**Glycinin G4 (GY4), Glycine max**

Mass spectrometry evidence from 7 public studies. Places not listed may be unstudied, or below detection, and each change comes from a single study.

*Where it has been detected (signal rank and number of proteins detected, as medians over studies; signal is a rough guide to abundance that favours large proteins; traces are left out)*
- tofu [#1 of 1300 (1 study)]
- tempeh (microbial community with Glycine max) [#1 of 1100 (1 study)]
- seed [#4 of 1800 (2 studies, 3 to 4)]
- miso (microbial community with Glycine max) [#4 of 1200 (1 study)]
- alternative protein food [#10 of 4300 (1 study)]
- soy milk [#9 of 160 (1 study)]
- soy sauce (microbial community with Glycine max) [#15 of 67 (1 study)]
- radicle [#490 of 3100 (1 study)]

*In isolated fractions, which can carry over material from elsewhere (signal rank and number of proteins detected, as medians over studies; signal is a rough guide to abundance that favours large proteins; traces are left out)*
- seed, protein isolate [#3 of 220 (1 study)]

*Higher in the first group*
- radicles of germinating soybean seeds; 50 mM CaCl2 vs water: 6.3× (n=3)